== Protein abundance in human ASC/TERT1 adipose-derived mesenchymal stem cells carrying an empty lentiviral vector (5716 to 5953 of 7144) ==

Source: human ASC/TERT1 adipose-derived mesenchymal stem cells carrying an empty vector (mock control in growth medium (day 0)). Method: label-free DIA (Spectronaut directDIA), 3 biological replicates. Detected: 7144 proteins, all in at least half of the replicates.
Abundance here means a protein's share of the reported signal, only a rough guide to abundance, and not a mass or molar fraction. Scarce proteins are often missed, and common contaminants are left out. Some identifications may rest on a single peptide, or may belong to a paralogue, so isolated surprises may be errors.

  SLC25A20 – Mitochondrial carnitine/acylcarnitine carrier protein | 5.4 ppm
  FCHSD1 – F-BAR and double SH3 domains protein 1 | 5.4 ppm
  PI4KB – Phosphatidylinositol 4-kinase beta | 5.4 ppm
  BLZF1 – Golgin-45 | 5.4 ppm
  CHD8 – Chromodomain-helicase-DNA-binding protein 8 | 5.4 ppm
  RBKS – Ribokinase | 5.4 ppm
  CARD6 – Caspase recruitment domain-containing protein 6 | 5.4 ppm
  PARD3 – Partitioning defective 3 homolog | 5.4 ppm
  MED29 – Mediator of RNA polymerase II transcription subunit 29 | 5.4 ppm
  POLR3C – DNA-directed RNA polymerase III subunit RPC3 | 5.4 ppm
  C1orf21 – Uncharacterized protein C1orf21 | 5.4 ppm
  ALG13 – UDP-N-acetylglucosamine transferase subunit ALG13 | 5.4 ppm
  NCOR1 – Nuclear receptor corepressor 1 | 5.4 ppm
  CBR4 – 3-oxoacyl-[acyl-carrier-protein] reductase | 5.4 ppm
  ABCA9 – ATP-binding cassette sub-family A member 9 | 5.4 ppm, detected in 2 of 3
  CFAP298 – Cilia- and flagella-associated protein 298 | 5.4 ppm
  RETREG3 – Reticulophagy regulator 3 | 5.4 ppm
  PPHLN1 – Periphilin-1 | 5.3 ppm
  RAB6B – Ras-related protein Rab-6B | 5.3 ppm
  URB2 – Unhealthy ribosome biogenesis protein 2 homolog | 5.3 ppm
  RPL22L1 – Ribosomal protein eL22-like | 5.3 ppm
  TSEN34 – tRNA-splicing endonuclease subunit Sen34 | 5.3 ppm
  FRMD6 – FERM domain-containing protein 6 | 5.3 ppm
  HFE – Hereditary hemochromatosis protein | 5.3 ppm
  SEMA7A – Semaphorin-7A | 5.3 ppm
  INTS8 – Integrator complex subunit 8 | 5.3 ppm
  THAP11 – THAP domain-containing protein 11 | 5.3 ppm
  DDX31 – ATP-dependent DNA helicase DDX31 | 5.3 ppm
  C2orf69 – Mitochondrial protein C2orf69 | 5.3 ppm
  PAXX – Protein PAXX | 5.3 ppm
  COX11 – Cytochrome c oxidase assembly protein COX11, mitochondrial | 5.3 ppm
  RCCD1 – RCC1 domain-containing protein 1 | 5.3 ppm, detected in 2 of 3
  EVI5L – EVI5-like protein | 5.3 ppm
  NME4 – Nucleoside diphosphate kinase, mitochondrial | 5.3 ppm
  IBTK – Inhibitor of Bruton tyrosine kinase | 5.3 ppm
  CACUL1 – CDK2-associated and cullin domain-containing protein 1 | 5.3 ppm
  LENG9 – Leukocyte receptor cluster member 9 | 5.3 ppm, detected in 2 of 3
  FAM32A – Protein FAM32A | 5.3 ppm
  OASL – 2'-5'-oligoadenylate synthase-like protein | 5.3 ppm
  LYST – Lysosomal-trafficking regulator | 5.3 ppm, detected in 2 of 3
  CADM1 – Cell adhesion molecule 1 | 5.3 ppm
  TRAM1 – Translocating chain-associated membrane protein 1 | 5.3 ppm
  DSE – Dermatan-sulfate epimerase | 5.3 ppm
  KRT18 – Keratin, type I cytoskeletal 18 | 5.3 ppm
  ZNF609 – Zinc finger protein 609 | 5.3 ppm
  GNAI1 – Guanine nucleotide-binding protein G(i) subunit alpha-1 | 5.3 ppm
  LDLRAP1 – Low density lipoprotein receptor adapter protein 1 | 5.2 ppm, detected in 2 of 3
  DHRS7B – Dehydrogenase/reductase SDR family member 7B | 5.2 ppm
  GTF2E2 – Transcription initiation factor IIE subunit beta | 5.2 ppm
  PIP5K1C – Phosphatidylinositol 4-phosphate 5-kinase type-1 gamma | 5.2 ppm
  SMARCD2 – SWI/SNF-related matrix-associated actin-dependent regulator of chromatin subfamily D member 2 | 5.2 ppm
  HAX1 – HCLS1-associated protein X-1 | 5.2 ppm
  TXK – Tyrosine-protein kinase TXK | 5.2 ppm, detected in 2 of 3
  MMP24OS – Protein MMP24OS | 5.2 ppm
  FAM234A – Protein FAM234A | 5.2 ppm, detected in 2 of 3
  UBE2J1 – Ubiquitin-conjugating enzyme E2 J1 | 5.2 ppm
  IL10RB – Interleukin-10 receptor subunit beta | 5.2 ppm
  QPRT – Nicotinate-nucleotide pyrophosphorylase [carboxylating] | 5.2 ppm
  MTARC1/MTARC2 – Mitochondrial amidoxime-reducing component 1 | 5.2 ppm, detected in 2 of 3
  TEAD1 – Transcriptional enhancer factor TEF-1 | 5.2 ppm
  SUMO2 – Small ubiquitin-related modifier 2 | 5.2 ppm
  ALDH1A3 – Retinaldehyde dehydrogenase 3 | 5.2 ppm
  PIGO – GPI ethanolamine phosphate transferase 3, catalytic subunit | 5.2 ppm
  FBXO38 – F-box only protein 38 | 5.2 ppm
  EPB41L1 – Band 4.1-like protein 1 | 5.2 ppm
  FOXK2 – Forkhead box protein K2 | 5.2 ppm
  CDK2AP1 – Cyclin-dependent kinase 2-associated protein 1 | 5.2 ppm
  PIAS2 – E3 SUMO-protein ligase PIAS2 | 5.2 ppm
  COA7 – Cytochrome c oxidase assembly factor 7 | 5.2 ppm
  SYNGR1 – Synaptogyrin-1 | 5.2 ppm
  ATP11A – Phospholipid-transporting ATPase IH | 5.2 ppm
  TOR3A – Torsin-3A | 5.2 ppm
  SOS1 – Son of sevenless homolog 1 | 5.2 ppm
  ELF2 – ETS-related transcription factor Elf-2 | 5.1 ppm
  RAB35 – Ras-related protein Rab-35 | 5.1 ppm
  ORC5 – Origin recognition complex subunit 5 | 5.1 ppm
  PLXNA2 – Plexin-A2 | 5.1 ppm
  HIP1R – Huntingtin-interacting protein 1-related protein | 5.1 ppm
  PDSS2 – All trans-polyprenyl-diphosphate synthase PDSS2 | 5.1 ppm
  MEN1 – Menin | 5.1 ppm
  ATF2 – Cyclic AMP-dependent transcription factor ATF-2 | 5.1 ppm
  TRAPPC2/TRAPPC2B – Trafficking protein particle complex subunit 2 | 5.1 ppm
  SEC14L1 – SEC14-like protein 1 | 5.1 ppm
  WDFY3 – WD repeat and FYVE domain-containing protein 3 | 5.1 ppm
  TUT1 – Speckle targeted PIP5K1A-regulated poly(A) polymerase | 5.1 ppm
  GOLGA7 – Golgin subfamily A member 7 | 5.1 ppm
  DCAF7 – DDB1- and CUL4-associated factor 7 | 5.1 ppm
  ZCCHC3 – Zinc finger CCHC domain-containing protein 3 | 5.1 ppm
  DDX55 – ATP-dependent RNA helicase DDX55 | 5.1 ppm
  SCAF8 – SR-related and CTD-associated factor 8 | 5.1 ppm
  FAT1 – Protocadherin Fat 1 | 5.1 ppm
  SAP30 – Histone deacetylase complex subunit SAP30 | 5.1 ppm
  AMACR – Alpha-methylacyl-CoA racemase | 5.1 ppm
  PRMT6 – Protein arginine N-methyltransferase 6 | 5.1 ppm
  SYT11 – Synaptotagmin-11 | 5.1 ppm
  INPP5A – Inositol polyphosphate-5-phosphatase A | 5.1 ppm
  GINM1 – Glycoprotein integral membrane protein 1 | 5.1 ppm
  EED – Polycomb protein EED | 5.1 ppm
  INTS10 – Integrator complex subunit 10 | 5.1 ppm
  ANKRD54 – Ankyrin repeat domain-containing protein 54 | 5.1 ppm
  ZDHHC13 – Palmitoyltransferase ZDHHC13 | 5.1 ppm
  TLK1 – Serine/threonine-protein kinase tousled-like 1 | 5.1 ppm
  MSANTD2 – Myb/SANT-like DNA-binding domain-containing protein 2 | 5.1 ppm
  ATG2B – Autophagy-related protein 2 homolog B | 5.1 ppm
  TNFRSF10D – Tumor necrosis factor receptor superfamily member 10D | 5.1 ppm
  UTP23 – rRNA-processing protein UTP23 homolog | 5.1 ppm
  MSR1 – Macrophage scavenger receptor types I and II | 5.1 ppm
  CTSS – Cathepsin S | 5.1 ppm
  CREBBP – CREB-binding protein | 5.1 ppm
  SDAD1 – Protein SDA1 homolog | 5 ppm
  GCA – Grancalcin | 5 ppm
  HMGN5 – High mobility group nucleosome-binding domain-containing protein 5 | 5 ppm
  RPS6KB2 – Ribosomal protein S6 kinase beta-2 | 5 ppm
  CCNH – Cyclin-H | 5 ppm
  DTNA – Dystrobrevin alpha | 5 ppm
  CCDC137 – Coiled-coil domain-containing protein 137 | 5 ppm
  TTC39B – Tetratricopeptide repeat protein 39B | 5 ppm
  CHSY1 – Chondroitin sulfate synthase 1 | 5 ppm
  SLC35E1 – Solute carrier family 35 member E1 | 5 ppm
  TMEM192 – Transmembrane protein 192 | 5 ppm
  ZDHHC5 – Palmitoyltransferase ZDHHC5 | 5 ppm
  ELOVL1 – Very long chain fatty acid elongase 1 | 5 ppm
  FERMT1 – Fermitin family homolog 1 | 5 ppm
  SP3 – Transcription factor Sp3 | 5 ppm
  SLC38A10 – Solute carrier family 38 member 10 | 5 ppm
  FPGS – Folylpolyglutamate synthase, mitochondrial | 5 ppm, detected in 2 of 3
  FPGT – Fucose-1-phosphate guanylyltransferase | 5 ppm
  CCDC9 – Coiled-coil domain-containing protein 9 | 5 ppm
  PRR14 – Proline-rich protein 14 | 5 ppm
  PITPNM1 – Membrane-associated phosphatidylinositol transfer protein 1 | 5 ppm
  PHLDA2 – Pleckstrin homology-like domain family A member 2 | 5 ppm, detected in 2 of 3
  TRNAU1AP – tRNA selenocysteine 1-associated protein 1 | 5 ppm
  SCOC – Short coiled-coil protein | 5 ppm, detected in 2 of 3
  TRIM33 – E3 ubiquitin-protein ligase TRIM33 | 5 ppm
  BOLA3 – BolA-like protein 3 | 5 ppm
  TSC22D3 – TSC22 domain family protein 3 | 5 ppm
  PLEKHM2 – Pleckstrin homology domain-containing family M member 2 | 5 ppm
  SPAST – Spastin | 5 ppm
  THSD4 – Thrombospondin type-1 domain-containing protein 4 | 5 ppm
  MPPE1 – Metallophosphoesterase 1 | 5 ppm
  SYNM – Synemin | 5 ppm
  ZC3H6 – Zinc finger CCCH domain-containing protein 6 | 5 ppm
  GAB1 – GRB2-associated-binding protein 1 | 5 ppm
  NDUFB6 – NADH dehydrogenase [ubiquinone] 1 beta subcomplex subunit 6 | 4.9 ppm
  DPY19L1 – Protein C-mannosyl-transferase DPY19L1 | 4.9 ppm
  KIDINS220 – Kinase D-interacting substrate of 220 kDa | 4.9 ppm
  DYNC2H1 – Cytoplasmic dynein 2 heavy chain 1 | 4.9 ppm
  TRPS1 – Zinc finger transcription factor Trps1 | 4.9 ppm, detected in 2 of 3
  CCDC90B – Coiled-coil domain-containing protein 90B, mitochondrial | 4.9 ppm
  HYI – Putative hydroxypyruvate isomerase | 4.9 ppm
  DPYSL4 – Dihydropyrimidinase-related protein 4 | 4.9 ppm
  ABCB6 – ATP-binding cassette sub-family B member 6 | 4.9 ppm
  ING1 – Inhibitor of growth protein 1 | 4.9 ppm
  ZFYVE9 – Zinc finger FYVE domain-containing protein 9 | 4.9 ppm
  TFB2M – Dimethyladenosine transferase 2, mitochondrial | 4.9 ppm
  JOSD2 – Josephin-2 | 4.9 ppm
  RASAL2 – Ras GTPase-activating protein nGAP | 4.9 ppm
  MVB12A – Multivesicular body subunit 12A | 4.9 ppm
  ARID4A – AT-rich interactive domain-containing protein 4A | 4.9 ppm
  SLC27A3 – Long-chain fatty acid transport protein 3 | 4.9 ppm
  MGRN1 – E3 ubiquitin-protein ligase MGRN1 | 4.9 ppm
  BRMS1L – Breast cancer metastasis-suppressor 1-like protein | 4.9 ppm
  GTF2H4 – General transcription factor IIH subunit 4 | 4.9 ppm
  RALGPS2 – Ras-specific guanine nucleotide-releasing factor RalGPS2 | 4.9 ppm
  GTPBP2 – GTP-binding protein 2 | 4.9 ppm
  SH2D4A – SH2 domain-containing protein 4A | 4.9 ppm
  INPP5K – Inositol polyphosphate 5-phosphatase K | 4.9 ppm
  WDFY2 – WD repeat and FYVE domain-containing protein 2 | 4.9 ppm
  TIMM22 – Mitochondrial import inner membrane translocase subunit Tim22 | 4.8 ppm
  LTBP1 – Latent-transforming growth factor beta-binding protein 1 | 4.8 ppm
  WDR73 – Integrator complex assembly factor WDR73 | 4.8 ppm, detected in 2 of 3
  PKNOX1 – Homeobox protein PKNOX1 | 4.8 ppm
  ALG12 – Dol-P-Man:Man(7)GlcNAc(2)-PP-Dol alpha-1,6-mannosyltransferase | 4.8 ppm, detected in 2 of 3
  PDE3A – cGMP-inhibited 3',5'-cyclic phosphodiesterase 3A | 4.8 ppm, detected in 2 of 3
  PAFAH2 – Platelet-activating factor acetylhydrolase 2, cytoplasmic | 4.8 ppm
  LONP2 – Lon protease homolog 2, peroxisomal | 4.8 ppm
  TYMS – Thymidylate synthase | 4.8 ppm
  NFKBIA – NF-kappa-B inhibitor alpha | 4.8 ppm
  B4GALT4 – Beta-1,4-galactosyltransferase 4 | 4.8 ppm
  CALCOCO1 – Calcium-binding and coiled-coil domain-containing protein 1 | 4.8 ppm
  CSF1 – Macrophage colony-stimulating factor 1 | 4.8 ppm
  OGFRL1 – Opioid growth factor receptor-like protein 1 | 4.8 ppm
  POLG – DNA polymerase subunit gamma-1 | 4.8 ppm
  SLC38A9 – Neutral amino acid transporter 9 | 4.8 ppm
  MED24 – Mediator of RNA polymerase II transcription subunit 24 | 4.8 ppm
  EXOG – Nuclease EXOG, mitochondrial | 4.8 ppm
  ERRFI1 – ERBB receptor feedback inhibitor 1 | 4.8 ppm, detected in 2 of 3
  MAU2 – MAU2 chromatid cohesion factor homolog | 4.8 ppm
  EPHA5 – Ephrin type-A receptor 5 | 4.8 ppm
  TMEM160 – Transmembrane protein 160 | 4.8 ppm
  LRRC14 – Leucine-rich repeat-containing protein 14 | 4.8 ppm
  TCTN3 – Tectonic-3 | 4.8 ppm
  ZSWIM8 – Zinc finger SWIM domain-containing protein 8 | 4.8 ppm
  KCTD3 – BTB/POZ domain-containing protein KCTD3 | 4.8 ppm
  GLIPR1 – Glioma pathogenesis-related protein 1 | 4.8 ppm
  MBP – Myelin basic protein | 4.8 ppm
  TRIT1 – tRNA dimethylallyltransferase | 4.8 ppm
  KLHL36 – Kelch-like protein 36 | 4.8 ppm
  ATP7A – Copper-transporting ATPase 1 | 4.8 ppm
  TMEM65 – Transmembrane protein 65 | 4.8 ppm
  BTBD2/BTBD1 – BTB/POZ domain-containing protein 2 | 4.8 ppm
  DOC2B – Double C2-like domain-containing protein beta | 4.7 ppm
  RERE – Arginine-glutamic acid dipeptide repeats protein | 4.7 ppm
  ZDHHC17 – Palmitoyltransferase ZDHHC17 | 4.7 ppm
  ENOSF1 – Mitochondrial enolase superfamily member 1 | 4.7 ppm, detected in 2 of 3
  ANKRD30B – Ankyrin repeat domain-containing protein 30B | 4.7 ppm
  NKIRAS1 – NF-kappa-B inhibitor-interacting Ras-like protein 1 | 4.7 ppm
  MAPK13 – Mitogen-activated protein kinase 13 | 4.7 ppm
  RRN3P2/RRN3 – Putative RRN3-like protein RRN3P2 | 4.7 ppm
  GTF2H1 – General transcription factor IIH subunit 1 | 4.7 ppm
  FAM241A – Uncharacterized protein FAM241A | 4.7 ppm
  RTN2 – Reticulon-2 | 4.7 ppm, detected in 2 of 3
  NDST1 – Bifunctional heparan sulfate N-deacetylase/N-sulfotransferase 1 | 4.7 ppm
  YPEL5 – Protein yippee-like 5 | 4.7 ppm
  VWA5A – von Willebrand factor A domain-containing protein 5A | 4.7 ppm
  DMAP1 – DNA methyltransferase 1-associated protein 1 | 4.7 ppm
  SUPT7L – STAGA complex 65 subunit gamma | 4.7 ppm
  NOL8 – Nucleolar protein 8 | 4.7 ppm
  COIL – Coilin | 4.7 ppm
  IPO13 – Importin-13 | 4.7 ppm
  CEP120 – Centrosomal protein of 120 kDa | 4.7 ppm
  METTL17 – Ribosome assembly protein METTL17, mitochondrial | 4.7 ppm
  CHKB – Choline/ethanolamine kinase | 4.7 ppm
  TRAF6 – TNF receptor-associated factor 6 | 4.7 ppm
  COLEC12 – Collectin-12 | 4.7 ppm
  ZNF318 – Zinc finger protein 318 | 4.7 ppm
  FCGRT – IgG receptor FcRn large subunit p51 | 4.7 ppm
  ZNF316 – Zinc finger protein 316 | 4.7 ppm, detected in 2 of 3
  PLEKHA3 – Pleckstrin homology domain-containing family A member 3 | 4.7 ppm
  CTSH – Pro-cathepsin H | 4.6 ppm
  MTMR1 – Phosphatidylinositol-3-phosphate phosphatase MTMR1 | 4.6 ppm
  MTCL2 – Microtubule cross-linking factor 2 | 4.6 ppm, detected in 2 of 3
  RNF34 – E3 ubiquitin-protein ligase RNF34 | 4.6 ppm
  RXRB – Retinoic acid receptor RXR-beta | 4.6 ppm
  ANXA3 – Annexin A3 | 4.6 ppm
  SRGN – Serglycin | 4.6 ppm
  GTF2E1 – General transcription factor IIE subunit 1 | 4.6 ppm
  TMEM231 – Transmembrane protein 231 | 4.6 ppm